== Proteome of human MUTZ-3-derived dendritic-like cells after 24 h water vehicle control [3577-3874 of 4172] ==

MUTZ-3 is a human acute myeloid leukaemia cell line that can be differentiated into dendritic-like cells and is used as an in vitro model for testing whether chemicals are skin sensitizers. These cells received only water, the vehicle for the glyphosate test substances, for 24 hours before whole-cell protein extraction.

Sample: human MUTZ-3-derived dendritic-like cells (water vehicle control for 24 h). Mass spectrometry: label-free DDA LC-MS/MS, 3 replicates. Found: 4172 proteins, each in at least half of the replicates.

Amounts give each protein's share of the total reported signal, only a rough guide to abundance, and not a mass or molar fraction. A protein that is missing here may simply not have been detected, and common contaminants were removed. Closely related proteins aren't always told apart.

ERCC2 (General transcription and DNA repair factor IIH helicase subunit XPD) [P18074]: 11 ppm; SYVN1 (E3 ubiquitin-protein ligase synoviolin) [Q86TM6]: 11 ppm; C8orf82 (UPF0598 protein C8orf82) [Q6P1X6]: 10 ppm; BOD1L1 (Biorientation of chromosomes in cell division protein 1-like 1) [Q8NFC6]: 10 ppm; STRN3 (Striatin-3) [Q13033]: 10 ppm; HMGA1 (High mobility group protein HMG-I/HMG-Y) [P17096]: 10 ppm; SCRN2 (Secernin-2) [Q96FV2]: 10 ppm; PHAX (Phosphorylated adapter RNA export protein) [Q9H814]: 10 ppm; RABAC1 (Prenylated Rab acceptor protein 1) [Q9UI14]: 10 ppm; PRPSAP1 (Phosphoribosyl pyrophosphate synthase-associated protein 1) [Q14558]: 10 ppm; SH3GLB2 (Endophilin-B2) [Q9NR46]: 10 ppm; ASH2L (Set1/Ash2 histone methyltransferase complex subunit ASH2) [Q9UBL3]: 10 ppm; PUM2 (Pumilio homolog 2) [Q8TB72]: 10 ppm; TMEM160 (Transmembrane protein 160) [Q9NX00]: 10 ppm.
FAM241A (Uncharacterized protein FAM241A) [Q8N8J7]: 10 ppm; GIPC1 (PDZ domain-containing protein GIPC1) [O14908]: 10 ppm; GPHN (Gephyrin) [Q9NQX3]: 10 ppm; STK39/OXSR1 (STE20/SPS1-related proline-alanine-rich protein kinase) [Q9UEW8]: 10 ppm; ATF7IP (Activating transcription factor 7-interacting protein 1) [Q6VMQ6]: 10 ppm; DENND10/DENND10P1 (DENN domain-containing protein 10) [Q8TCE6]: 10 ppm; CCNB1 (G2/mitotic-specific cyclin-B1) [P14635]: 10 ppm; BAIAP2 (BAR/IMD domain-containing adapter protein 2) [Q9UQB8]: 10 ppm; CISD3 (CDGSH iron-sulfur domain-containing protein 3, mitochondrial) [P0C7P0]: 10 ppm; UTP20 (Small subunit processome component 20 homolog) [O75691]: 10 ppm; C2CD5 (C2 domain-containing protein 5) [Q86YS7]: 10 ppm; FNDC3A (Fibronectin type-III domain-containing protein 3A) [Q9Y2H6]: 10 ppm; CDK13 (Cyclin-dependent kinase 13) [Q14004]: 10 ppm; APOO (MICOS complex subunit MIC26) [Q9BUR5]: 10 ppm.
MRPL40 (Large ribosomal subunit protein mL40) [Q9NQ50]: 10 ppm; FRG1 (Protein FRG1) [Q14331]: 10 ppm; D2HGDH (D-2-hydroxyglutarate dehydrogenase, mitochondrial) [Q8N465]: 10 ppm; MGAT1 (Alpha-1,3-mannosyl-glycoprotein 2-beta-N-acetylglucosaminyltransferase) [P26572]: 10 ppm; RTN1 (Reticulon-1) [Q16799]: 10 ppm; POLR3C (DNA-directed RNA polymerase III subunit RPC3) [Q9BUI4]: 10 ppm; MED1 (Mediator of RNA polymerase II transcription subunit 1) [Q15648]: 10 ppm; STAM2 (Signal transducing adapter molecule 2) [O75886]: 10 ppm; MCAT (Malonyl-CoA-acyl carrier protein transacylase, mitochondrial) [Q8IVS2]: 10 ppm; RAB4B (Ras-related protein Rab-4B) [P61018]: 10 ppm; RDH14 (Retinol dehydrogenase 14) [Q9HBH5]: 10 ppm; FMNL2/FMNL1 (Formin-like protein 2) [Q96PY5]: 10 ppm; ERI1 (3'-5' exoribonuclease 1) [Q8IV48]: 10 ppm; CKB (Creatine kinase B-type) [P12277]: 10 ppm.
DNAJC17 (DnaJ homolog subfamily C member 17) [Q9NVM6]: 10 ppm; MRPL24 (Large ribosomal subunit protein uL24m) [Q96A35]: 10 ppm; UBQLN1 (Ubiquilin-1) [Q9UMX0]: 10 ppm; IKBKB (Inhibitor of nuclear factor kappa-B kinase subunit beta) [O14920]: 10 ppm; CHST9 (Carbohydrate sulfotransferase 9) [Q7L1S5]: 10 ppm; RPTOR (Regulatory-associated protein of mTOR) [Q8N122]: 10 ppm; PELO (Protein pelota homolog) [Q9BRX2]: 10 ppm; SEC24B (Protein transport protein Sec24B) [O95487]: 10 ppm; VAMP3 (Vesicle-associated membrane protein 3) [Q15836]: 10 ppm; ANKRD13A (Ankyrin repeat domain-containing protein 13A) [Q8IZ07]: 9.9 ppm; SEC61G (Protein transport protein Sec61 subunit gamma) [P60059]: 9.9 ppm; GOLGA3 (Golgin subfamily A member 3) [Q08378]: 9.9 ppm; CNOT7 (CCR4-NOT transcription complex subunit 7) [Q9UIV1]: 9.9 ppm; ORC5 (Origin recognition complex subunit 5) [O43913]: 9.9 ppm.
DHX38 (Pre-mRNA-splicing factor ATP-dependent RNA helicase PRP16) [Q92620]: 9.8 ppm; DAGLB (Diacylglycerol lipase-beta) [Q8NCG7]: 9.8 ppm; DEGS1 (Sphingolipid delta(4)-desaturase DES1) [O15121]: 9.8 ppm; POLR3A (DNA-directed RNA polymerase III subunit RPC1) [O14802]: 9.8 ppm; MLH1 (DNA mismatch repair protein Mlh1) [P40692]: 9.8 ppm; KIFC1 (Kinesin-like protein KIFC1) [Q9BW19]: 9.8 ppm; APOOL (MICOS complex subunit MIC27) [Q6UXV4]: 9.8 ppm; AATF (Protein AATF) [Q9NY61]: 9.7 ppm; WASF1 (Actin-binding protein WASF1) [Q92558]: 9.7 ppm; GDE1 (Glycerophosphodiester phosphodiesterase 1) [Q9NZC3]: 9.7 ppm; METTL13 (eEF1A lysine and N-terminal methyltransferase) [Q8N6R0]: 9.7 ppm; COMMD3 (COMM domain-containing protein 3) [Q9UBI1]: 9.7 ppm; MYD88 (Myeloid differentiation primary response protein MyD88) [Q99836]: 9.7 ppm; ARID3A (AT-rich interactive domain-containing protein 3A) [Q99856]: 9.7 ppm.
STX17 (Syntaxin-17) [P56962]: 9.6 ppm; SLTM (SAFB-like transcription modulator) [Q9NWH9]: 9.6 ppm; SMG9 (Nonsense-mediated mRNA decay factor SMG9) [Q9H0W8]: 9.6 ppm; AVL9 (Late secretory pathway protein AVL9 homolog) [Q8NBF6]: 9.6 ppm; PDCL (Phosducin-like protein) [Q13371]: 9.6 ppm; SERPING1 (Plasma protease C1 inhibitor) [P05155]: 9.6 ppm; TOR1A (Torsin-1A) [O14656]: 9.6 ppm; ADAM8 (Disintegrin and metalloproteinase domain-containing protein 8) [P78325]: 9.6 ppm; DDX60 (Probable ATP-dependent RNA helicase DDX60) [Q8IY21]: 9.6 ppm; PNPLA6 (Patatin-like phospholipase domain-containing protein 6) [Q8IY17]: 9.5 ppm; CDK5 (Cyclin-dependent kinase 5) [Q00535]: 9.5 ppm; TXN2 (Thioredoxin, mitochondrial) [Q99757]: 9.5 ppm; TAMM41 (Phosphatidate cytidylyltransferase, mitochondrial) [Q96BW9]: 9.5 ppm; ABLIM1 (Actin-binding LIM protein 1) [O14639]: 9.5 ppm.
ALAD (Delta-aminolevulinic acid dehydratase) [P13716]: 9.5 ppm; CWF19L1 (CWF19-like protein 1) [Q69YN2]: 9.5 ppm; MED23 (Mediator of RNA polymerase II transcription subunit 23) [Q9ULK4]: 9.5 ppm; SIGLEC5 (Sialic acid-binding Ig-like lectin 5) [O15389]: 9.5 ppm; TRIP11 (Thyroid receptor-interacting protein 11) [Q15643]: 9.4 ppm; TPX2 (Targeting protein for Xklp2) [Q9ULW0]: 9.4 ppm; LHPP (Phospholysine phosphohistidine inorganic pyrophosphate phosphatase) [Q9H008]: 9.4 ppm; GNPDA2/GNPDA1 (Glucosamine-6-phosphate deaminase 2) [Q8TDQ7]: 9.4 ppm; UPP1 (Uridine phosphorylase 1) [Q16831]: 9.4 ppm; PHKA2 (Phosphorylase b kinase regulatory subunit alpha, liver isoform) [P46019]: 9.4 ppm; MTA3 (Metastasis-associated protein MTA3) [Q9BTC8]: 9.4 ppm; HEATR3 (HEAT repeat-containing protein 3) [Q7Z4Q2]: 9.4 ppm; NELFE (Negative elongation factor E) [P18615]: 9.4 ppm; SPAG7 (Sperm-associated antigen 7) [O75391]: 9.4 ppm.
PDIA5 (Protein disulfide-isomerase A5) [Q14554]: 9.4 ppm; SYTL1 (Synaptotagmin-like protein 1) [Q8IYJ3]: 9.3 ppm; NLRX1 (NLR family member X1) [Q86UT6]: 9.3 ppm; OARD1 (ADP-ribose glycohydrolase OARD1) [Q9Y530]: 9.3 ppm; CFD (Complement factor D) [P00746]: 9.3 ppm; THUMPD1 (THUMP domain-containing protein 1) [Q9NXG2]: 9.3 ppm; VPS52 (Vacuolar protein sorting-associated protein 52 homolog) [Q8N1B4]: 9.3 ppm; GATD1 (Glutamine amidotransferase-like class 1 domain-containing protein 1) [Q8NB37]: 9.3 ppm; REPS1 (RalBP1-associated Eps domain-containing protein 1) [Q96D71]: 9.3 ppm; SRGAP2 (SLIT-ROBO Rho GTPase-activating protein 2) [O75044]: 9.2 ppm; PISD (Phosphatidylserine decarboxylase proenzyme, mitochondrial) [Q9UG56]: 9.2 ppm; USP19 (Ubiquitin carboxyl-terminal hydrolase 19) [O94966]: 9.2 ppm; FHIP2A (FHF complex subunit HOOK interacting protein 2A) [Q5W0V3]: 9.2 ppm; RABL6 (Rab-like protein 6) [Q3YEC7]: 9.2 ppm.
LGALS3 (Galectin-3) [P17931]: 9.2 ppm; COQ7 (NADPH-dependent 3-demethoxyubiquinone 3-hydroxylase, mitochondrial) [Q99807]: 9.1 ppm; SMAD4 (Mothers against decapentaplegic homolog 4) [Q13485]: 9.1 ppm; VPS39 (Vam6/Vps39-like protein) [Q96JC1]: 9.1 ppm; EFL1 (Elongation factor-like GTPase 1) [Q7Z2Z2]: 9.1 ppm; NT5DC2 (5'-nucleotidase domain-containing protein 2) [Q9H857]: 9.1 ppm; IMPA2 (Inositol monophosphatase 2) [O14732]: 9.1 ppm; FOCAD (Focadhesin) [Q5VW36]: 9.1 ppm; ARMC8 (Armadillo repeat-containing protein 8) [Q8IUR7]: 9.1 ppm; RIOX2 (Ribosomal oxygenase 2) [Q8IUF8]: 9.1 ppm; GTF2H3 (General transcription factor IIH subunit 3) [Q13889]: 9 ppm; PNO1 (RNA-binding protein PNO1) [Q9NRX1]: 9 ppm; BAG5 (BAG family molecular chaperone regulator 5) [Q9UL15]: 9 ppm; IRAG2 (Inositol 1,4,5-triphosphate receptor associated 2) [Q12912]: 9 ppm.
NOP9 (Nucleolar protein 9) [Q86U38]: 9 ppm; PREPL (Prolyl endopeptidase-like) [Q4J6C6]: 9 ppm; PARP12 (Protein mono-ADP-ribosyltransferase PARP12) [Q9H0J9]: 9 ppm; DIS3L2 (DIS3-like exonuclease 2) [Q8IYB7]: 9 ppm; ECSIT (Evolutionarily conserved signaling intermediate in Toll pathway, mitochondrial) [Q9BQ95]: 9 ppm; DCAF1 (DDB1- and CUL4-associated factor 1) [Q9Y4B6]: 8.9 ppm; SNUPN (Snurportin-1) [O95149]: 8.9 ppm; PYCR3 (Pyrroline-5-carboxylate reductase 3) [Q53H96]: 8.9 ppm; IRF5 (Interferon regulatory factor 5) [Q13568]: 8.9 ppm; URI1 (Unconventional prefoldin RPB5 interactor 1) [O94763]: 8.9 ppm; CHMP7 (Charged multivesicular body protein 7) [Q8WUX9]: 8.9 ppm; PPP6R3 (Serine/threonine-protein phosphatase 6 regulatory subunit 3) [Q5H9R7]: 8.9 ppm; RHEB (GTP-binding protein Rheb) [Q15382]: 8.8 ppm; UBXN6 (UBX domain-containing protein 6) [Q9BZV1]: 8.8 ppm.
PDCD5 (Programmed cell death protein 5) [O14737]: 8.8 ppm; DHX8 (ATP-dependent RNA helicase DHX8) [Q14562]: 8.8 ppm; RRAS (Ras-related protein R-Ras) [P10301]: 8.7 ppm; CLCC1 (Chloride channel CLIC-like protein 1) [Q96S66]: 8.7 ppm; MIOS (GATOR2 complex protein MIOS) [Q9NXC5]: 8.7 ppm; RAP2B (Ras-related protein Rap-2b) [P61225]: 8.7 ppm; UBP1 (Upstream-binding protein 1) [Q9NZI7]: 8.7 ppm; RPAP2 (Putative RNA polymerase II subunit B1 CTD phosphatase RPAP2) [Q8IXW5]: 8.7 ppm; ARHGAP27 (Rho GTPase-activating protein 27) [Q6ZUM4]: 8.7 ppm; GPAA1 (GPI-anchor transamidase component GPAA1) [O43292]: 8.7 ppm; PRORP (Mitochondrial ribonuclease P catalytic subunit) [O15091]: 8.7 ppm; TSC22D4 (TSC22 domain family protein 4) [Q9Y3Q8]: 8.7 ppm; NCEH1 (Neutral cholesterol ester hydrolase 1) [Q6PIU2]: 8.6 ppm; ELP2 (Elongator complex protein 2) [Q6IA86]: 8.6 ppm.
COMMD10 (COMM domain-containing protein 10) [Q9Y6G5]: 8.6 ppm; UBE2G2 (Ubiquitin-conjugating enzyme E2 G2) [P60604]: 8.6 ppm; DNMT3B (DNA (cytosine-5)-methyltransferase 3B) [Q9UBC3]: 8.6 ppm; UPF3B (Regulator of nonsense transcripts 3B) [Q9BZI7]: 8.6 ppm; RAB43 (Ras-related protein Rab-43) [Q86YS6]: 8.6 ppm; RUNX1 (Runt-related transcription factor 1) [Q01196]: 8.5 ppm; ARPC1A (Actin-related protein 2/3 complex subunit 1A) [Q92747]: 8.5 ppm; KATNB1 (Katanin p80 WD40 repeat-containing subunit B1) [Q9BVA0]: 8.5 ppm; DDX49 (Probable ATP-dependent RNA helicase DDX49) [Q9Y6V7]: 8.5 ppm; CUL5 (Cullin-5) [Q93034]: 8.5 ppm; CPS1 (Carbamoyl-phosphate synthase [ammonia], mitochondrial) [P31327]: 8.5 ppm; AGAP2 (Arf-GAP with GTPase, ANK repeat and PH domain-containing protein 2) [Q99490]: 8.5 ppm; RBM27 (RNA-binding protein 27) [Q9P2N5]: 8.5 ppm; FAM20B (Glycosaminoglycan xylosylkinase) [O75063]: 8.4 ppm.
LAT2 (Linker for activation of T-cells family member 2) [Q9GZY6]: 8.4 ppm; POGZ (Pogo transposable element with ZNF domain) [Q7Z3K3]: 8.4 ppm; VPS37B (Vacuolar protein sorting-associated protein 37B) [Q9H9H4]: 8.4 ppm; RREB1 (Ras-responsive element-binding protein 1) [Q92766]: 8.4 ppm; ZC3H13 (Zinc finger CCCH domain-containing protein 13) [Q5T200]: 8.4 ppm; NDC80 (Kinetochore protein NDC80 homolog) [O14777]: 8.3 ppm; INPP5B (Type II inositol 1,4,5-trisphosphate 5-phosphatase) [P32019]: 8.3 ppm; STEEP1 (STING ER exit protein) [Q9H5V9]: 8.2 ppm; UNC119B (Protein unc-119 homolog B) [A6NIH7]: 8.2 ppm; FNDC3B (Fibronectin type III domain-containing protein 3B) [Q53EP0]: 8.2 ppm; PTPMT1 (Phosphatidylglycerophosphatase and protein-tyrosine phosphatase 1) [Q8WUK0]: 8.2 ppm; NRF1 (Nuclear respiratory factor 1) [Q16656]: 8.2 ppm; DYRK1B/DYRK1A (Dual specificity tyrosine-phosphorylation-regulated kinase 1B) [Q9Y463]: 8.1 ppm; SFXN2 (Sideroflexin-2) [Q96NB2]: 8.1 ppm.
RPL22L1 (Ribosomal protein eL22-like) [Q6P5R6]: 8.1 ppm; ARMC1 (Armadillo repeat-containing protein 1) [Q9NVT9]: 8.1 ppm; SETD1A (Histone-lysine N-methyltransferase SETD1A) [O15047]: 8.1 ppm; B3GALT6 (Beta-1,3-galactosyltransferase 6) [Q96L58]: 8.1 ppm; MAP4K4/MINK1/TNIK (Mitogen-activated protein kinase kinase kinase kinase 4) [O95819]: 8 ppm; RTN2 (Reticulon-2) [O75298]: 8 ppm; DDX10 (Probable ATP-dependent RNA helicase DDX10) [Q13206]: 8 ppm; NCAPG2 (Condensin-2 complex subunit G2) [Q86XI2]: 8 ppm; PTPRJ (Receptor-type tyrosine-protein phosphatase eta) [Q12913]: 8 ppm; WNK1 (Serine/threonine-protein kinase WNK1) [Q9H4A3]: 8 ppm; ALG9 (Alpha-1,2-mannosyltransferase ALG9) [Q9H6U8]: 8 ppm; GPAT4 (Glycerol-3-phosphate acyltransferase 4) [Q86UL3]: 8 ppm; SELENOO (Protein adenylyltransferase SelO, mitochondrial) [Q9BVL4]: 7.9 ppm; IFIT5 (Interferon-induced protein with tetratricopeptide repeats 5) [Q13325]: 7.9 ppm.
SIGLEC9 (Sialic acid-binding Ig-like lectin 9) [Q9Y336]: 7.9 ppm; CNOT10 (CCR4-NOT transcription complex subunit 10) [Q9H9A5]: 7.9 ppm; GUK1 (Guanylate kinase) [Q16774]: 7.9 ppm; SUZ12 (Polycomb protein SUZ12) [Q15022]: 7.9 ppm; WDR48 (WD repeat-containing protein 48) [Q8TAF3]: 7.9 ppm; NCBP2 (Nuclear cap-binding protein subunit 2) [P52298]: 7.9 ppm; MARS2 (Methionine--tRNA ligase, mitochondrial) [Q96GW9]: 7.9 ppm; ANKRD28 (Serine/threonine-protein phosphatase 6 regulatory ankyrin repeat subunit A) [O15084]: 7.9 ppm; PRIM2 (DNA primase large subunit) [P49643]: 7.9 ppm; ABHD12 (Lysophosphatidylserine lipase ABHD12) [Q8N2K0]: 7.9 ppm; DHX33 (ATP-dependent RNA helicase DHX33) [Q9H6R0]: 7.9 ppm; PLA2G15 (Lysosomal phospholipase A and acyltransferase) [Q8NCC3]: 7.8 ppm; RPF2 (Ribosome production factor 2 homolog) [Q9H7B2]: 7.8 ppm; CCNA2 (Cyclin-A2) [P20248]: 7.8 ppm.
MED12 (Mediator of RNA polymerase II transcription subunit 12) [Q93074]: 7.8 ppm; RTF1 (RNA polymerase-associated protein RTF1 homolog) [Q92541]: 7.8 ppm; CDC16 (Cell division cycle protein 16 homolog) [Q13042]: 7.7 ppm; FAS (Tumor necrosis factor receptor superfamily member 6) [P25445]: 7.7 ppm; NMRAL1 (NmrA-like family domain-containing protein 1) [Q9HBL8]: 7.7 ppm; TASOR (Protein TASOR) [Q9UK61]: 7.7 ppm; NIFK (MKI67 FHA domain-interacting nucleolar phosphoprotein) [Q9BYG3]: 7.7 ppm; NEDD1 (Protein NEDD1) [Q8NHV4]: 7.7 ppm; TRANK1 (TPR and ankyrin repeat-containing protein 1) [O15050]: 7.7 ppm; PITPNA (Phosphatidylinositol transfer protein alpha isoform) [Q00169]: 7.6 ppm; NISCH (Nischarin) [Q9Y2I1]: 7.6 ppm; TMEM209 (Transmembrane protein 209) [Q96SK2]: 7.6 ppm; SETDB1 (Histone-lysine N-methyltransferase SETDB1) [Q15047]: 7.6 ppm; DPH2 (2-(3-amino-3-carboxypropyl)histidine synthase subunit 2) [Q9BQC3]: 7.6 ppm.
OCIAD2 (OCIA domain-containing protein 2) [Q56VL3]: 7.6 ppm; SLC25A32 (Solute carrier family 25 member 32) [Q9H2D1]: 7.6 ppm; WRNIP1 (ATPase WRNIP1) [Q96S55]: 7.6 ppm; TMEM256 (Transmembrane protein 256) [Q8N2U0]: 7.6 ppm; PPP2R2D (Serine/threonine-protein phosphatase 2A 55 kDa regulatory subunit B delta isoform) [Q66LE6]: 7.6 ppm; SQOR (Sulfide:quinone oxidoreductase, mitochondrial) [Q9Y6N5]: 7.5 ppm; EIF1AD (Probable RNA-binding protein EIF1AD) [Q8N9N8]: 7.5 ppm; IBA57 (Iron-sulfur cluster assembly factor IBA57, mitochondrial) [Q5T440]: 7.5 ppm; ACSL5 (Long-chain-fatty-acid--CoA ligase 5) [Q9ULC5]: 7.5 ppm; KTI12 (Protein KTI12 homolog) [Q96EK9]: 7.5 ppm; USP24 (Ubiquitin carboxyl-terminal hydrolase 24) [Q9UPU5]: 7.5 ppm; INTS2 (Integrator complex subunit 2) [Q9H0H0]: 7.4 ppm; EIF2D (Eukaryotic translation initiation factor 2D) [P41214]: 7.4 ppm; TRIP4 (Activating signal cointegrator 1) [Q15650]: 7.4 ppm.
USP4 (Ubiquitin carboxyl-terminal hydrolase 4) [Q13107]: 7.4 ppm; CD300A (CMRF35-like molecule 8) [Q9UGN4]: 7.4 ppm; ERLEC1 (Endoplasmic reticulum lectin 1) [Q96DZ1]: 7.4 ppm; IKBKG (NF-kappa-B essential modulator) [Q9Y6K9]: 7.4 ppm; ATP6V0A2 (V-type proton ATPase 116 kDa subunit a 2) [Q9Y487]: 7.4 ppm; REL (Proto-oncogene c-Rel) [Q04864]: 7.3 ppm; FAM210A (Protein FAM210A) [Q96ND0]: 7.3 ppm; HACD4 (Very-long-chain (3R)-3-hydroxyacyl-CoA dehydratase 4) [Q5VWC8]: 7.3 ppm; COG6 (Conserved oligomeric Golgi complex subunit 6) [Q9Y2V7]: 7.3 ppm; KAT7 (Histone acetyltransferase KAT7) [O95251]: 7.3 ppm; SF3B5 (Splicing factor 3B subunit 5) [Q9BWJ5]: 7.3 ppm; HTT (Huntingtin) [P42858]: 7.2 ppm; CD70 (CD70 antigen) [P32970]: 7.2 ppm; IFIH1 (Interferon-induced helicase C domain-containing protein 1) [Q9BYX4]: 7.2 ppm.
SCAF8 (SR-related and CTD-associated factor 8) [Q9UPN6]: 7.2 ppm; TMED1 (Transmembrane emp24 domain-containing protein 1) [Q13445]: 7.2 ppm; GINS1 (DNA replication complex GINS protein PSF1) [Q14691]: 7.2 ppm; ANAPC2 (Anaphase-promoting complex subunit 2) [Q9UJX6]: 7.2 ppm; APIP (Methylthioribulose-1-phosphate dehydratase) [Q96GX9]: 7.1 ppm; GNL3L (Guanine nucleotide-binding protein-like 3-like protein) [Q9NVN8]: 7.1 ppm; SERINC1 (Serine incorporator 1) [Q9NRX5]: 7.1 ppm; ABI1 (Abl interactor 1) [Q8IZP0]: 7.1 ppm; CGGBP1 (CGG triplet repeat-binding protein 1) [Q9UFW8]: 7.1 ppm; CYB5R4 (Cytochrome b5 reductase 4) [Q7L1T6]: 7.1 ppm; ANKHD1 (Ankyrin repeat and KH domain-containing protein 1) [Q8IWZ3]: 7.1 ppm; FANCI (Fanconi anemia group I protein) [Q9NVI1]: 7.1 ppm; LSM6 (U6 snRNA-associated Sm-like protein LSm6) [P62312]: 7.1 ppm; SLC27A2 (Long-chain fatty acid transport protein 2) [O14975]: 7.1 ppm.
PPP6R2 (Serine/threonine-protein phosphatase 6 regulatory subunit 2) [O75170]: 7 ppm; NELFB (Negative elongation factor B) [Q8WX92]: 7 ppm; LRSAM1 (E3 ubiquitin-protein ligase LRSAM1) [Q6UWE0]: 7 ppm; UBL4A (Ubiquitin-like protein 4A) [P11441]: 7 ppm; CTH (Cystathionine gamma-lyase) [P32929]: 7 ppm; UBASH3B (Ubiquitin-associated and SH3 domain-containing protein B) [Q8TF42]: 7 ppm; AGO2 (Protein argonaute-2) [Q9UKV8]: 7 ppm; SLC25A15 (Mitochondrial ornithine transporter 1) [Q9Y619]: 7 ppm; RAB44 (Ras-related protein Rab-44) [Q7Z6P3]: 7 ppm; LDAH (Lipid droplet-associated hydrolase) [Q9H6V9]: 6.9 ppm; CAPN7 (Calpain-7) [Q9Y6W3]: 6.9 ppm; NIPBL (Nipped-B-like protein) [Q6KC79]: 6.9 ppm; DNTTIP1 (Deoxynucleotidyltransferase terminal-interacting protein 1) [Q9H147]: 6.9 ppm; AIF1 (Allograft inflammatory factor 1) [P55008]: 6.9 ppm.
ARIH1 (E3 ubiquitin-protein ligase ARIH1) [Q9Y4X5]: 6.9 ppm; TRIP6 (Thyroid receptor-interacting protein 6) [Q15654]: 6.9 ppm; DBI (Acyl-CoA-binding protein) [P07108]: 6.8 ppm; VPS26C (Vacuolar protein sorting-associated protein 26C) [O14972]: 6.8 ppm; DICER1 (Endoribonuclease Dicer) [Q9UPY3]: 6.8 ppm; MARK2 (Serine/threonine-protein kinase MARK2) [Q7KZI7]: 6.8 ppm; NAPG (Gamma-soluble NSF attachment protein) [Q99747]: 6.8 ppm; TK1 (Thymidine kinase, cytosolic) [P04183]: 6.8 ppm; SFXN4 (Sideroflexin-4) [Q6P4A7]: 6.8 ppm; TLR2 (Toll-like receptor 2) [O60603]: 6.8 ppm; NUCB1 (Nucleobindin-1) [Q02818]: 6.8 ppm; GSTZ1 (Maleylacetoacetate isomerase) [O43708]: 6.8 ppm; MTR (Methionine synthase) [Q99707]: 6.7 ppm; PTK7 (Inactive tyrosine-protein kinase 7) [Q13308]: 6.7 ppm.
CLP1 (Polyribonucleotide 5'-hydroxyl-kinase Clp1) [Q92989]: 6.7 ppm; AURKB (Aurora kinase B) [Q96GD4]: 6.6 ppm; AGL (Glycogen debranching enzyme) [P35573]: 6.6 ppm; PSEN1 (Presenilin-1) [P49768]: 6.6 ppm.